**Mus musculus Fyn – Tyrosine-protein kinase Fyn**

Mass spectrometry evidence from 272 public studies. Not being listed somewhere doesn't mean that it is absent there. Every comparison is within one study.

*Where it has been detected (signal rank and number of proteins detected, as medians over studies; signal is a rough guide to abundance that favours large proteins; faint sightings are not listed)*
GT1-7 cells: #410 of 4200 (1 study)
spinal cord stem cell cultures: #620 of 4900 (1 study)
T-cell blasts: #600 of 4100 (1 study)
thalamus: #1000 of 8800 (1 study)
anterior presomitic mesoderm: #990 of 7500 (1 study)
cultured hippocampal neurons: #780 of 4400 (1 study)
spinal cord: #720 of 3500 (3 studies, 120 to 1100)
somites: #1100 of 7500 (1 study)
hippocampal neurons: #1100 of 7300 (2 studies, 440 to 1700)
posterior presomitic mesoderm: #1100 of 7400 (1 study)
naive CD4+ T cells: #820 of 3800 (3 studies, 610 to 1900)
splenic red pulp macrophages: #1200 of 6400 (1 study)
brainstem: #1100 of 5000 (2 studies, 670 to 1400)
mixed forebrain culture: #920 of 3300 (1 study)
liver endothelial cells: #1000 of 4100 (1 study)
liver sinusoidal endothelial cells: #1400 of 6500 (1 study)
primary neurons: #1700 of 9200 (1 study)
naive CD8+ T cells: #1300 of 4700 (2 studies, 750 to 1800)
CD4+ T cells: #1500 of 6600 (8 studies, middle half 1400 to 1700)
blood basophils: #1200 of 3700 (1 study)
CD8+ T cells: #1700 of 6700 (11 studies, middle half 1400 to 2200)
activated splenocytes: #1500 of 5000 (1 study)
testis: #2000 of 7800 (4 studies, 650 to 4000)
cortical neurons: #1600 of 4900 (9 studies, middle half 910 to 1900)
glomeruli: #2200 of 9700 (1 study)
prefrontal cortex: #1700 of 5600 (4 studies, 1500 to 1800)
hippocampal slice culture: #970 of 1800 (1 study)
cerebellum: #1800 of 6000 (7 studies, 960 to 3100)
natural killer cells: #1600 of 4600 (1 study)
embryonic cerebral cortex: #1900 of 6200 (2 studies, 680 to 3100)
kidney glomerulus: #2200 of 8800 (1 study)
C2C12 myotubes: #1800 of 5300 (2 studies, 1600 to 1900)
brain: #1800 of 5800 (32 studies, middle half 1400 to 2200)
medial prefrontal cortex: #1200 of 2400 (1 study)
subcutaneous white adipose tissue: #1900 of 6100 (1 study)
cortical neurons (Mus musculus with West Nile virus): #1800 of 4800 (1 study)
striatum: #2000 of 5700 (7 studies, 1400 to 3400)
cerebral microvessels: #1300 of 2300 (1 study)
ventral mesencephalon: #1000 of 1500 (1 study)
cardiomyocytes: #2000 of 5500 (1 study)
hypothalamus: #2200 of 6300 (5 studies, 1600 to 3100)
cerebral cortex: #2100 of 5600 (12 studies, middle half 1600 to 2600)
gonadal adipose tissue: #2200 of 6400 (1 study)
small intestine: #2000 of 5200 (1 study)
hippocampus: #2000 of 4700 (32 studies, middle half 1600 to 2400)
dentate gyrus: #2000 of 4700 (1 study)
tendon: #1400 of 2300 (1 study)
cytotoxic T cells: #2500 of 6600 (5 studies, 2400 to 3000)
T cells: #2400 of 6100 (3 studies, 1300 to 5000)
Th17 cells: #2100 of 4600 (2 studies, 2000 to 2200)
lymph node T cells: #2600 of 7000 (1 study)
IMG microglial cells: #2800 of 7700 (2 studies, 2600 to 3100)
Th2 cells: #2700 of 7100 (1 study)
cortex: #2100 of 4200 (1 study)
spinal cord neural stem cells: #2400 of 5400 (1 study)
corpus callosum: #2400 of 5100 (2 studies, 2400 to 2500)
frontal cortex: #2500 of 5400 (2 studies, 2200 to 2900)
heart left ventricle: #2400 of 5100 (2 studies, 1500 to 3400)
bone marrow pro/pre-B cells: #2200 of 4200 (1 study)
NIH-3T3 cells: #2900 of 6800 (1 study)
cortico-hippocampal neurons: #2200 of 3800 (1 study)
spleen T cells: #2100 of 3300 (1 study)
glomerular endothelial cells: #2300 of 4000 (1 study)
bone marrow-derived macrophages: #3000 of 6300 (6 studies, 1600 to 4200)
peritoneal macrophages: #3200 of 6800 (1 study)
activated B cells: #3400 of 7800 (2 studies, 2300 to 4600)
spleen B cells: #3000 of 5900 (2 studies, 2300 to 3700)
podocytes: #2900 of 5500 (2 studies, 1900 to 3900)
peritoneal mast cells: #2700 of 4700 (1 study)
spleen: #3600 of 8300 (5 studies, 2000 to 4900)
large intestine: #3500 of 7300 (1 study)
liver: #3500 of 7300 (6 studies, 2700 to 5100)
dentate gyrus granule cell layer: #2500 of 3700 (1 study)
colon (Mus musculus with Citrobacter rodentium): #2800 of 4700 (1 study)
heart: #3200 of 5900 (7 studies, 2300 to 4900)
stomach: #3700 of 7700 (2 studies, 2700 to 4700)
neural stem cells: #3400 of 6500 (2 studies, 2100 to 4700)
BMA3.1A7 cells: #3200 of 5500 (1 study)
nucleus accumbens: #3100 of 5400 (1 study)
glomerulus: #3100 of 5300 (2 studies, 2800 to 3500)
mIMCD3 cells: #3200 of 5400 (1 study)
cortical GFP-negative cells: #3000 of 4700 (1 study)
J774A.1 cells: #3300 of 5900 (1 study)
spinal cord macrophages: #4000 of 8400 (1 study)
liver-recruited macrophages: #3000 of 4600 (1 study)
thymus: #3900 of 7900 (2 studies, 3500 to 4300)
MutuDC cells: #3600 of 6400 (1 study)
kidney: #3500 of 6300 (4 studies, 1800 to 4400)
γδT17 cells: #3500 of 6100 (1 study)
blood myeloid cells: #3500 of 6000 (1 study)
BV-2 cells: #3900 of 7100 (2 studies, 3300 to 4400)
B cells: #3800 of 6800 (2 studies, 3200 to 4500)
brain endothelial cells: #4000 of 7200 (1 study)
MIN6 cells: #4400 of 8300 (1 study)
embryonic fibroblasts: #4500 of 8300 (4 studies, 2200 to 5300)
forebrain: #4400 of 7600 (1 study)
lung: #4500 of 7900 (7 studies, 1500 to 5400)
spermatogonia: #4400 of 7300 (1 study)
cortical astrocytes: #4200 of 6500 (1 study)
NSC-34 cells: #4200 of 6300 (1 study)
embryo head: #4600 of 7400 (1 study)
skeletal muscle: #4600 of 7500 (2 studies, 3600 to 5600)
ovary: #4100 of 5900 (1 study)
subcutaneous adipose tissue: #5000 of 8700 (1 study)
microglia: #4700 of 7400 (1 study)
brown adipose tissue: #4900 of 7900 (1 study)
bone marrow: #4900 of 7600 (2 studies, 4000 to 5800)
visceral adipose tissue: #5300 of 8700 (1 study)
blood progenitor cells: #5200 of 8300 (1 study)
retina: #4900 of 7300 (1 study)
B16-F10 cells: #5000 of 7400 (1 study)

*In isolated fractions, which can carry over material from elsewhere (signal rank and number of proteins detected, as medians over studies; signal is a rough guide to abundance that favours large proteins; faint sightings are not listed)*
T-cell blasts, T-cell immunological synaptosomes: #81 of 3300 (1 study)
T-cell blasts, exosomes: #140 of 3100 (1 study)
GT1-7 cells, light organelle pellet: #360 of 3500 (1 study)
striatum synaptosomes, synaptosomes: #320 of 2500 (1 study)
dermal microvascular endothelial cells, extracellular vesicles: #440 of 3300 (1 study)
B16-F10 cells, extracellular vesicles: #290 of 1400 (2 studies, 200 to 390)
bone marrow, membranes: #740 of 8500 (1 study)
brain, synaptic vesicles: #450 of 3100 (1 study)
GT1-7 cells, mitochondria: #480 of 3400 (1 study)
B16-F1R2 cells, extracellular vesicles: #360 of 1500 (1 study)
forebrain, integral membranes: #410 of 1900 (1 study)
splenic dendritic cells, plasma membrane: #350 of 1400 (1 study)
B16-F1 cells, extracellular vesicles: #410 of 1500 (1 study)
cerebral cortex, synaptic fraction: #500 of 1700 (1 study)
cerebral cortex, synaptoneurosomes: #1100 of 8600 (1 study)
cortical neuron neurites, neurites: #870 of 4500 (1 study)
RAW264.7 cells, phagosomes: #680 of 2800 (1 study)
bone marrow-derived macrophages, phagosomes: #610 of 2100 (1 study)
induced regulatory T cells, cell surface: #650 of 2400 (1 study)
frontal cortex, synaptosomes: #760 of 3100 (1 study)
striatum, synaptosomes: #1200 of 7800 (1 study)
hippocampus, synaptosomes: #1500 of 8100 (1 study)
cortical neuron soma, soma: #1300 of 5800 (1 study)
inferior colliculus, synaptosome-enriched P2 fraction: #1200 of 4700 (1 study)
cerebral cortex, synaptosomes: #1700 of 8100 (1 study)
heart left ventricle, soluble fraction: #1500 of 5500 (1 study)
brain endothelial cells, extracellular vesicles: #1400 of 4900 (1 study)
bone marrow, cytoplasm: #1900 of 7300 (1 study)

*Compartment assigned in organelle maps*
plasma membrane: cortical neurons

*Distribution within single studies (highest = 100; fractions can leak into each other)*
brain 100, kidney 19, liver 17
brain 100, kidney 29, liver 29
brain 100, lung 78, subcutaneous white adipose tissue 67, gonadal adipose tissue 56, down to large intestine 29
fractions of 4T1 cells: small extracellular vesicles 100, motile vesicles 40, blebbisomes 34, large extracellular vesicles 27, down to 2800 g pellet 14

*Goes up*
rapamycin vs no rapamycin, both with anti-IgM + anti-CD40 + IL-4 [primary B cells from mouse lymph nodes, activated in culture]: 2.5× (n=3)
MYCi361 vs untreated, both activated [primary B cells from mouse lymph nodes]: 1.6× (n=3)
TLR9 ligand added vs none, in wild-type B cells stimulated with anti-IgM and anti-CD40 [splenic CD23+ B cells from mice, purified and stimulated in vitro]: 1.6× (n=4)
TLR9 ligand added vs none, in Rock1 knockout B cells stimulated with anti-IgM and anti-CD40 [splenic CD23+ B cells from mice, purified and stimulated in vitro]: 1.6× (n=4)
Compound 27 Elovl1 inhibitor (5 days) vs vehicle [cytoplasmic fraction of bone marrow cells from INR leukemic mice co-cultured with bone marrow endothelial cells]: 1.8× (n=3)
LPS (10 ng/ml, 24 h) vs untreated [bone marrow-derived macrophages differentiated in vitro with M-CSF from C57BL/6J mice]: 1.9× (n=4)
interleukin-4 (24 h) vs untreated, in wild type cells [immortalized adult-derived mouse microglial (IMG) cells]: 1.7× (n=3)
interleukin-4 (24 h) vs untreated, in Kdm5b knockout cells [immortalized adult-derived mouse microglial (IMG) cells]: 1.9× (n=3)
CpG vs mock [MutuDC dendritic cell line from mouse]: 1.8× (n=3)
E15.5 vs E14 [neocortex lysate of CD-1 mice]: 2.4× (n=3)
E17 vs E15.5 [polysome fraction from neocortex of CD-1 mice]: 1.6× (n=3)
ERK inhibitor (24 h) vs DMSO [primary myoblasts isolated from mouse gastrocnemius muscle and expanded in culture]: 3.6× (n=3)
IL-4 (48 h) vs untreated [mouse RAW264.7 macrophage cell line]: 2.6× (n=3, technical repeats)
IFN-γ activation vs resting [phagosomes isolated from RAW264.7 mouse macrophages]: 2.4× (n=3)
cligosiban vs vehicle gel, both with imiquimod [back skin of adult mice]: 1.7× (n=6)
4 weeks vs 1 week of age [spleen of C57BL/6J mice]: 2× (n=10)
activated (CD11a-positive) vs control (CD11a-negative) CD4+ T cells, in wild-type mice [flow-sorted splenic CD4+ T cells from Plasmodium chabaudi-infected mice at day 6 of infection]: 1.5× (n=3)

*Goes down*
activated vs naive [primary B cells from mouse lymph nodes]: 1.9× (n=3)
anti-CD40 + IL-4 (40 h) vs naive [B cells purified from lymph nodes of adult C57BL/6 mice]: 2.2× (n=3)
anti-IgM + anti-CD40 + IL-4 (40 h) vs naive [B cells purified from lymph nodes of adult C57BL/6 mice]: 1.8× (n=3)
anti-IgM + IL-4 (40 h) vs naive [B cells purified from lymph nodes of adult C57BL/6 mice]: 1.6× (n=3)
Zbed6 knockout vs wild type [C2C12 mouse myoblast cells]: 1.9×
sorafenib vs DMSO [C2C12 mouse myotubes]: 1.7× (n=3)
CD3/CD28 activation for 48 h vs non-stimulated, empty vector [primary CD4+ T cells from mice transduced with an empty vector]: 1.9× (n=4)
Pam3CSK4 priming then transfected Kdo2-lipid A vs untreated [immortalized bone-marrow-derived macrophages from mice]: 2.4× (n=3)
high-fat diet-induced obesity vs chow-fed control [inguinal white adipose tissue of adult male C57BL/6J mice]: 1.9× (n=5)
4 weeks vs 1 week of age [kidney of C57BL/6J mice]: 1.8× (n=10)
early pachytene vs zygotene spermatocytes [sorted male germ cells from mouse testis]: 1.9× (n=3)
retinoic acid (36 h) vs untreated [in vitro cultured undifferentiated spermatogonia from mouse testis]: 1.6× (n=3)

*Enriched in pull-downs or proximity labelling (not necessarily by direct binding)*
Cbl-OST pull-down vs wild-type untagged control, unstimulated [Strep-Tactin pull-downs from short-term expanded primary mouse CD4+ T cells]: 40× (n=3)
Cbl-OST pull-down vs wild-type untagged control, 300 s stimulation [Strep-Tactin pull-downs from short-term expanded primary mouse CD4+ T cells]: 290× (n=3)
PSD95 intrabody-TurboID vs control TurboID, wild-type mice, 1 month [biotinylated proteins captured from hippocampal CA1 pyramidal neurons of mice]: 2.9× (n=4)
PSD95 intrabody-TurboID vs control TurboID, AppNL-G-F mice, 1 month [biotinylated proteins captured from hippocampal CA1 pyramidal neurons of mice]: 2.9× (n=4)
PSD95-TurboID in stratum oriens vs control TurboID [biotinylated proteins captured from hippocampal CA1 of mice]: 3.2× (n=4)
PSD95-TurboID in stratum radiatum vs control TurboID [biotinylated proteins captured from hippocampal CA1 of mice]: 3× (n=4)
hydroxylamine-treated vs no-hydroxylamine control, untreated cells [acyl-biotin exchange pull-downs from immortalized mouse bone marrow-derived macrophages]: quantified only in untreated HA+ (n=3)
hydroxylamine-treated vs no-hydroxylamine control, LPS-stimulated cells [acyl-biotin exchange pull-downs from immortalized mouse bone marrow-derived macrophages]: quantified only in LPS HA+ (n=3)

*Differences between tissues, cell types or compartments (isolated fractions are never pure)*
MoVes vs small EVs [extracellular vesicles from mouse 4T1 breast cancer cells]: 2.3× lower (n=3)
isolated brain endothelial cells vs full brain tissue [Mus musculus]: 2.7× lower (n=4)
kidney vs brain [Mus musculus]: 5.4× lower (n=2)
kidney vs brain [Mus musculus]: 3.5× lower (n=2)
liver vs brain [Mus musculus]: 5.9× lower (n=2)
liver vs brain [Mus musculus]: 3.5× lower (n=2)
lung vs liver, ZT7 [Mus musculus nuclear extract]: 3.4× higher (n=3)
mesangial cells vs endothelial cells [Mus musculus]: quantified only in endothelial (n=5)
sorted mast cells vs total peritoneal exudate cells [Mus musculus]: 4× higher (n=6)
pDC vs cDC1 [Mus musculus]: 8.9× higher (n=4)
pDC vs cDC2 [Mus musculus]: 2.1× higher (n=4)
TIS vs parental cell lysate [Mus musculus T-cell blasts]: 17× higher (n=3)
exosomes vs parental cell lysate [Mus musculus T-cell blasts]: 12× higher (n=3)
TIS vs parental cell lysate [Mus musculus T-cell blasts]: 28× higher (n=3)
exosomes vs parental cell lysate [Mus musculus T-cell blasts]: 6× higher (n=3)

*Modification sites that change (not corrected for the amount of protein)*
S21 phosphorylation (P39688): dexamethasone vs untreated, both insulin-stimulated [mouse 3T3-L1 adipocytes differentiated in culture]: 1.9× lower (n=4)
S21 phosphorylation (P39688): dexamethasone vs untreated, both unstimulated [mouse 3T3-L1 adipocytes differentiated in culture]: 2.1× lower (n=4)
S21 phosphorylation (P39688): HBSS starvation (1 h) vs fed DMEM, in ULK1-re-expressing cells [ULK1/ULK2 double knockout mouse embryonic fibroblasts]: 1.8× higher (n=5)
S21 phosphorylation (P39688): 450 mOsm/l medium vs 350 mOsm/l control, both at 37 °C [quiescent primary lung fibroblasts from mice, grown to confluence in culture]: 2.3× lower (n=2)
S21 phosphorylation (P39688): 32 °C vs 37 °C, both in 350 mOsm/l medium [quiescent primary lung fibroblasts from mice, grown to confluence in culture]: 2.1× lower (n=2)
S25 phosphorylation (P39688): quizartinib (24 h) vs untreated [mouse Ba/F3 cells expressing FLT3-ITD with the insertion in the juxtamembrane domain]: 4.1× higher (n=4)
S25 phosphorylation (P39688): pilocarpine-induced status epilepticus vs mock treatment, both 4 h after, diazepam given to both [hippocampus of adult male C57BL/6N mice]: 1.3× higher (n=4)
Y213 phosphorylation (P39688): partial hepatectomy vs control [liver of mice]: 1.7× lower (n=7)
Y531 phosphotyrosine (P39688): Fgfr2 lacking exon 18 vs full-length Fgfr2 [mouse NMuMG mammary epithelial cells stably expressing the indicated construct]: 3.2× lower (n=3)